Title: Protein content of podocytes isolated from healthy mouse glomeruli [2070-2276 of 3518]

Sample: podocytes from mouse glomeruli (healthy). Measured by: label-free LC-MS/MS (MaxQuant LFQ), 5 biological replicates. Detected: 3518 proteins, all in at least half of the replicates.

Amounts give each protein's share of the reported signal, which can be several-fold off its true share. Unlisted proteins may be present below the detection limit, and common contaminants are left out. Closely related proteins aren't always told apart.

rank	symbol	protein id	protein name	amount (ppm)	found in
2070	Pi4k2a	Q2TBE6	Phosphatidylinositol 4-kinase type 2-alpha	28	5/5
2071	Mtmr2	Q9Z2D1	Phosphatidylinositol-3,5-bisphosphate 3-phosphatase MTMR2	28	4/5
2072	Hexa	P29416	Beta-hexosaminidase subunit alpha	28	3/5
2073	P4ha2	Q60716	Prolyl 4-hydroxylase subunit alpha-2	28	5/5
2074	Sh3bgrl	Q9JJU8	Adapter Sh3bgrl	28	5/5
2075	Tap1	P21958	Antigen peptide transporter 1	28	5/5
2076	Gapvd1	Q6PAR5	GTPase-activating protein and VPS9 domain-containing protein 1	28	5/5
2077	Pigg	D3Z4I0	Phosphatidylinositol glycan anchor biosynthesis, class G	28	5/5
2078	C4b	P01029	Complement C4-B	28	5/5
2079	Wdr82	Q8BFQ4	WD repeat-containing protein 82	28	5/5
2080	Ctsa	P16675	Lysosomal protective protein	28	5/5
2081	Inpp4a	E9Q9A0	Inositol polyphosphate-4-phosphatase type I A	28	5/5
2082	Gtf3c1	Q8K284	General transcription factor 3C polypeptide 1	28	5/5
2083	Znfx1	Q8R151	NFX1-type zinc finger-containing protein 1	28	5/5
2084	Sh3bp4	Q921I6	SH3 domain-binding protein 4	28	4/5
2085	Rabep1	O35551	Rab GTPase-binding effector protein 1	28	4/5
2086	Brd4	Q9ESU6	Bromodomain-containing protein 4	28	5/5
2087	Fchsd2	Q3USJ8	F-BAR and double SH3 domains protein 2	28	5/5
2088	Czib	Q8BHG2	CXXC motif containing zinc binding protein	27	4/5
2089	Hgsnat	Q3UDW8	Heparan-alpha-glucosaminide N-acetyltransferase	27	5/5
2090	Mcfd2	Q8K5B2	Multiple coagulation factor deficiency protein 2 homolog	27	5/5
2091	Smpd4	Q6ZPR5	Sphingomyelin phosphodiesterase 4	27	5/5
2092	Rnf40	Q3U319	E3 ubiquitin-protein ligase BRE1B	27	5/5
2093	Cmbl	Q8R1G2	Carboxymethylenebutenolidase homolog	27	4/5
2094	Mov10	P23249	Putative helicase MOV-10	27	4/5
2095	Wdr37	Q8CBE3	WD repeat-containing protein 37	27	4/5
2096	Actb	E9Q5F4	Actin, beta	27	3/5
2097	Cpsf2	O35218	Cleavage and polyadenylation specificity factor subunit 2	27	4/5
2098	Srp54	P14576	Signal recognition particle subunit SRP54	27	4/5
2099	Uba5	Q8VE47	Ubiquitin-like modifier-activating enzyme 5	27	5/5
2100	Tprg1l	Q9DBS2	Tumor protein p63-regulated gene 1-like protein	27	5/5
2101	Eml3	Q8VC03	Echinoderm microtubule-associated protein-like 3	27	5/5
2102	Prpf31	Q8CCF0	U4/U6 small nuclear ribonucleoprotein Prp31	27	5/5
2103	Cept1	Q8BGS7	Choline/ethanolaminephosphotransferase 1	27	5/5
2104	Snw1	Q9CSN1	SNW domain-containing protein 1	27	5/5
2105	Pigt	Q8BXQ2	GPI-anchor transamidase component PIGT	27	5/5
2106	QNG1	G3X8U3	Queuosine 5'-phosphate N-glycosylase/hydrolase	27	5/5
2107	Rcn1	Q05186	Reticulocalbin-1	27	4/5
2108	Sec61b	Q9CQS8	Protein transport protein Sec61 subunit beta	27	3/5
2109	Ints7	Q7TQK1	Integrator complex subunit 7	27	4/5
2110	Mpi	Q924M7	Mannose-6-phosphate isomerase	27	4/5
2111	Cbr4	Q91VT4	3-oxoacyl-[acyl-carrier-protein] reductase	27	5/5
2112	Mki67	E9PVX6	Proliferation marker protein Ki-67	27	3/5
2113	Mpst	Q99J99	3-mercaptopyruvate sulfurtransferase	27	5/5
2114	Rbms2	Q8VC70	RNA-binding motif, single-stranded-interacting protein 2	27	5/5
2115	Lrp1	Q91ZX7	Prolow-density lipoprotein receptor-related protein 1	27	4/5
2116	Ndufb4	Q9CQC7	NADH dehydrogenase [ubiquinone] 1 beta subcomplex subunit 4	27	5/5
2117	Htt	P42859	Huntingtin	27	5/5
2118	Sdhc	Q9CZB0	Succinate dehydrogenase cytochrome b560 subunit, mitochondrial	27	5/5
2119	Acp3	Q8CE08	Prostatic acid phosphatase	27	3/5
2120	Trappc12	Q8K2L8	Trafficking protein particle complex subunit 12	27	5/5
2121	Tmcc3	Q8R310	Transmembrane and coiled-coil domain protein 3	27	5/5
2122	Mgll	O35678	Monoglyceride lipase	27	4/5
2123	Cul4b	A2A432	Cullin-4B	27	5/5
2124	Ppfia1	B2RXW8	Ppfia1 protein	27	5/5
2125	Kdm1a	Q6ZQ88	Lysine-specific histone demethylase 1A	27	5/5
2126	Rbm28	Q8CGC6	RNA-binding protein 28	27	5/5
2127	Ado	Q6PDY2	2-aminoethanethiol dioxygenase	27	5/5
2128	Nt5c3a	Q9D020	Cytosolic 5'-nucleotidase 3A	27	5/5
2129	Uqcrh	P99028	Cytochrome b-c1 complex subunit 6, mitochondrial	27	4/5
2130	Prxl2a	Q9CYH2	Peroxiredoxin-like 2A	27	5/5
2131	Prmt5	A0A0R4J049	Protein arginine N-methyltransferase 5	26	5/5
2132	Golga4	Q91VW5	Golgin subfamily A member 4	26	5/5
2133	Itsn1	Q9Z0R4	Intersectin-1	26	5/5
2134	Klc4	Q9DBS5	Kinesin light chain 4	26	5/5
2135	Dnajc7	Q9QYI3	DnaJ homolog subfamily C member 7	26	5/5
2136	Atp5me	Q06185	ATP synthase F(0) complex subunit e, mitochondrial	26	4/5
2137	Mgat2	Q921V5	Alpha-1,6-mannosyl-glycoprotein 2-beta-N-acetylglucosaminyltransferase	26	5/5
2138	Sos2	Q02384	Son of sevenless homolog 2	26	5/5
2139	Kdsr	Q6GV12	3-ketodihydrosphingosine reductase	26	5/5
2140	Chmp3	Q9CQ10	Charged multivesicular body protein 3	26	5/5
2141	Csad	Q9DBE0	Cysteine sulfinic acid decarboxylase	26	5/5
2142	Man2a1	P27046	Alpha-mannosidase 2	26	5/5
2143	Cavin2	Q63918	Caveolae-associated protein 2	26	5/5
2144	Ano10	Q8BH79	Anoctamin-10	26	5/5
2145	Ifitm3	Q9CQW9	Interferon-induced transmembrane protein 3	26	3/5
2146	Ctnnbl1	Q9CWL8	Beta-catenin-like protein 1	26	5/5
2147	Tspan15	F7BWT7	Tetraspanin-15	26	4/5
2148	Tsg101	Q61187	Tumor susceptibility gene 101 protein	26	4/5
2149	Ccdc93	Q7TQK5	Coiled-coil domain-containing protein 93	26	5/5
2150	Fnta	Q61239	Protein farnesyltransferase/geranylgeranyltransferase type-1 subunit alpha	26	5/5
2151	Abhd14b	Q8VCR7	Putative protein-lysine deacylase ABHD14B	26	5/5
2152	Tmx1	Q8VBT0	Thioredoxin-related transmembrane protein 1	26	3/5
2153	Hdhd2	Q3UGR5	Haloacid dehalogenase-like hydrolase domain-containing protein 2	26	3/5
2154	Lrrc57	Q9D1G5	Leucine-rich repeat-containing protein 57	26	5/5
2155	Necap2	Q9D1J1	Adaptin ear-binding coat-associated protein 2	26	5/5
2156	Mfn2	Q80U63	Mitofusin-2	26	5/5
2157	Erh	P84089	Enhancer of rudimentary homolog	26	5/5
2158	Thoc5	Q8BKT7	THO complex subunit 5 homolog	26	5/5
2159	Diaph1	O08808	Protein diaphanous homolog 1	26	5/5
2160	Abca2	P41234	ATP-binding cassette sub-family A member 2	26	5/5
2161	Otud4	B2RRE7	OTU domain-containing protein 4	26	5/5
2162	Trappc3	O55013	Trafficking protein particle complex subunit 3	26	5/5
2163	Cpsf7	Q8BTV2	Cleavage and polyadenylation specificity factor subunit 7	26	5/5
2164	Itpa	Q9D892	Inosine triphosphate pyrophosphatase	26	4/5
2165	Sdf2	Q9DCT5	Stromal cell-derived factor 2	26	4/5
2166	Cystm1	Q8K353	Cysteine-rich and transmembrane domain-containing protein 1	26	4/5
2167	Pkn1	P70268	Serine/threonine-protein kinase N1	26	5/5
2168	Acyp1	P56376	Acylphosphatase-1	26	5/5
2169	St6galnac3	Q9WUV2	Alpha-N-acetylgalactosaminide alpha-2,6-sialyltransferase 3	26	5/5
2170	Tceal3/Tceal5	Q8R0A5	Transcription elongation factor A protein-like 3	25	3/5
2171	Cpsf3	Q9QXK7	Cleavage and polyadenylation specificity factor subunit 3	25	5/5
2172	Cox15	Q8BJ03	Heme A synthase COX15	25	5/5
2173	Erlec1	Q8VEH8	Endoplasmic reticulum lectin 1	25	5/5
2174	Pdxdc1	Q99K01	Pyridoxal-dependent decarboxylase domain-containing protein 1	25	5/5
2175	Adam17	Q9Z0F8	Disintegrin and metalloproteinase domain-containing protein 17	25	5/5
2176	Pofut2	Q8VHI3	GDP-fucose protein O-fucosyltransferase 2	25	4/5
2177	Rmdn1	Q9DCV4	Regulator of microtubule dynamics protein 1	25	4/5
2178	Dync1i1	O88485	Cytoplasmic dynein 1 intermediate chain 1	25	4/5
2179	Gsta3	P30115	Glutathione S-transferase A3	25	4/5
2180	Emc8	O70378	ER membrane protein complex subunit 8	25	5/5
2181	Ipo9	Q91YE6	Importin-9	25	5/5
2182	Chordc1	Q9D1P4	Cysteine and histidine-rich domain-containing protein 1	25	5/5
2183	Inppl1	Q6P549	Phosphatidylinositol 3,4,5-trisphosphate 5-phosphatase 2	25	5/5
2184	Map3k20	Q9ESL4	Mitogen-activated protein kinase kinase kinase 20	25	5/5
2185	Ugt1a7	Q6ZQM8	UDP-glucuronosyltransferase 1A7	25	5/5
2186	Lgals1	P16045	Galectin-1	25	5/5
2187	Pdpr	Q7TSQ8	Pyruvate dehydrogenase phosphatase regulatory subunit, mitochondrial	25	5/5
2188	Sephs1	Q8BH69	Selenide, water dikinase 1	25	5/5
2189	Reep3	Q99KK1	Receptor expression-enhancing protein 3	25	5/5
2190	Bag6	Q9Z1R2	Large proline-rich protein BAG6	25	5/5
2191	Me1	P06801	NADP-dependent malic enzyme	25	3/5
2192	Gtf3c4	Q8BMQ2	General transcription factor 3C polypeptide 4	25	5/5
2193	Akap8	Q9DBR0	A-kinase anchor protein 8	25	4/5
2194	Atp6v1d	P57746	V-type proton ATPase subunit D	25	5/5
2195	Znf638	Q61464	Zinc finger protein 638	25	5/5
2196	Birc6	O88738	Dual E2 ubiquitin-conjugating enzyme/E3 ubiquitin-protein ligase BIRC6	25	5/5
2197	Tmem245	B1AZA5	Transmembrane protein 245	25	5/5
2198	Mcts1	Q9DB27	Malignant T-cell-amplified sequence 1	25	4/5
2199	Fundc2	Q9D6K8	FUN14 domain-containing protein 2	25	4/5
2200	Gabpa	Q00422	GA-binding protein alpha chain	25	5/5
2201	Vps13a	Q5H8C4	Intermembrane lipid transfer protein VPS13A	25	5/5
2202	Ccz1	Q8C1Y8	Vacuolar fusion protein CCZ1 homolog	25	4/5
2203	Anapc1	P53995	Anaphase-promoting complex subunit 1	25	5/5
2204	Smap1	Q91VZ6	Stromal membrane-associated protein 1	25	5/5
2205	Banf1	O54962	Barrier-to-autointegration factor	24	5/5
2206	Trip11	E9Q512	Thyroid hormone receptor interactor 11	24	4/5
2207	Col18a1	P39061	Collagen alpha-1(XVIII) chain	24	5/5
2208	Cep135	Q6P5D4	Centrosomal protein of 135 kDa	24	5/5
2209	Smarcb1	Q9Z0H3	SWI/SNF-related matrix-associated actin-dependent regulator of chromatin subfamily B member 1	24	5/5
2210	Rheb	Q921J2	GTP-binding protein Rheb	24	5/5
2211	Lgalsl	Q8VED9	Galectin-related protein	24	4/5
2212	Raver2	Q7TPD6	Ribonucleoprotein PTB-binding 2	24	3/5
2213	Stub1	Q9WUD1	E3 ubiquitin-protein ligase CHIP	24	4/5
2214	Rprd1b	Q9CSU0	Regulation of nuclear pre-mRNA domain-containing protein 1B	24	4/5
2215	Ddx50	Q99MJ9	ATP-dependent RNA helicase DDX50	24	5/5
2216	Polr2g	P62488	DNA-directed RNA polymerase II subunit RPB7	24	5/5
2217	Pnpt1	Q8K1R3	Polyribonucleotide nucleotidyltransferase 1, mitochondrial	24	5/5
2218	Znf207	Q9JMD0	BUB3-interacting and GLEBS motif-containing protein ZNF207	24	5/5
2219	Eif4g3	Q80XI3	Eukaryotic translation initiation factor 4 gamma 3	24	5/5
2220	Csk	P41241	Tyrosine-protein kinase CSK	24	5/5
2221	Aip	O08915	AH receptor-interacting protein	24	5/5
2222	Ap3m1	Q9JKC8	AP-3 complex subunit mu-1	24	5/5
2223	Btf3	Q64152	Transcription factor BTF3	24	3/5
2224	Cdk11b	P24788	Cyclin-dependent kinase 11B	24	5/5
2225	Rab4b	Q91ZR1	Ras-related protein Rab-4B	24	4/5
2226	Letmd1	Q924L1	LETM1 domain-containing protein 1	24	3/5
2227	Slc30a9	Q5IRJ6	Proton-coupled zinc antiporter SLC30A9, mitochondrial	24	5/5
2228	Selenof	Q9ERR7	Selenoprotein F	24	5/5
2229	Saraf	Q8R3Q0	Store-operated calcium entry-associated regulatory factor	24	5/5
2230	Bcl2l13	P59017	Bcl-2-like protein 13	24	5/5
2231	Ptges2	Q8BWM0	Prostaglandin E synthase 2	24	4/5
2232	Pacs1	Q8K212	Phosphofurin acidic cluster sorting protein 1	24	5/5
2233	Golga7	Q91W53	Golgin subfamily A member 7	24	5/5
2234	Mtatp6	P00848	ATP synthase F(0) complex subunit a	24	5/5
2235	Rida	P52760	2-iminobutanoate/2-iminopropanoate deaminase	24	4/5
2236	Igtp	Q9DCE9	Immunity-related GTPase family M protein 3	24	5/5
2237	Cdk17	Q8K0D0	Cyclin-dependent kinase 17	24	5/5
2238	Emd	O08579	Emerin	24	5/5
2239	Rmdn3	Q3UJU9	Regulator of microtubule dynamics protein 3	24	5/5
2240	Psph	Q99LS3	Phosphoserine phosphatase	23	4/5
2241	Clcc1	Q99LI2	Chloride channel CLIC-like protein 1	23	5/5
2242	Epn1	Q80VP1	Epsin-1	23	5/5
2243	Arhgap29	Q8CGF1	Rho GTPase-activating protein 29	23	5/5
2244	Nagk	Q9QZ08	N-acetyl-D-glucosamine kinase	23	5/5
2245	Ralgapb	Q8BQZ4	Ral GTPase-activating protein subunit beta	23	5/5
2246	Xpo5	Q924C1	Exportin-5	23	5/5
2247	Nqo1	Q64669	NAD(P)H dehydrogenase [quinone] 1	23	4/5
2248	Pycr3	Q9DCC4	Pyrroline-5-carboxylate reductase 3	23	5/5
2249	Tbk1	Q9WUN2	Serine/threonine-protein kinase TBK1	23	5/5
2250	Dpp7	Q9ET22	Dipeptidyl peptidase 2	23	5/5
2251	Lamtor1	Q9CQ22	Ragulator complex protein LAMTOR1	23	4/5
2252	Fcsk	Q7TMC8	L-fucose kinase	23	3/5
2253	Sh3glb2	Q8R3V5	Endophilin-B2	23	5/5
2254	Pon2	Q62086	Serum paraoxonase/arylesterase 2	23	5/5
2255	Gmpr	Q9DCZ1	GMP reductase 1	23	5/5
2256	P3h1	Q3V1T4	Prolyl 3-hydroxylase 1	23	5/5
2257	Gmppb	Q8BTZ7	Mannose-1-phosphate guanylyltransferase catalytic subunit beta	23	4/5
2258	Prrc1	Q3UPH1	Protein PRRC1	23	4/5
2259	Rae1	Q8C570	mRNA export factor	23	5/5
2260	Osbpl8	B9EJ86	Oxysterol-binding protein-related protein 8	23	5/5
2261	Trrap	Q80YV3	Transformation/transcription domain-associated protein	23	5/5
2262	Cdk5	P49615	Cyclin-dependent kinase 5	23	5/5
2263	Atp5mk	Q78IK2	ATP synthase F(0) complex subunit k, mitochondrial	23	5/5
2264	Piezo1	E2JF22	Piezo-type mechanosensitive ion channel component 1	23	4/5
2265	Pde3a	Q9Z0X4	cGMP-inhibited 3',5'-cyclic phosphodiesterase 3A	23	5/5
2266	Yipf6	Q8BR70	Protein YIPF6	23	4/5
2267	Vta1	Q9CR26	Vacuolar protein sorting-associated protein VTA1 homolog	23	4/5
2268	Ndufa11	Q9D8B4	NADH dehydrogenase [ubiquinone] 1 alpha subcomplex subunit 11	23	4/5
2269	Rab22a	P35285	Ras-related protein Rab-22A	23	5/5
2270	Poglut1	Q8BYB9	Protein O-glucosyltransferase 1	23	5/5
2271	Utp18	Q5SSI6	U3 small nucleolar RNA-associated protein 18 homolog	23	5/5
2272	Timp3	P39876	Metalloproteinase inhibitor 3	23	5/5
2273	Htatsf1	Q8BGC0	17S U2 SnRNP complex component HTATSF1	23	5/5
2274	Marveld1	Q7TQJ1	MARVEL domain-containing protein 1	23	4/5
2275	Dhx30	Q99PU8	ATP-dependent RNA helicase DHX30	23	5/5
2276	Pum2	Q80U58	Pumilio homolog 2	23	4/5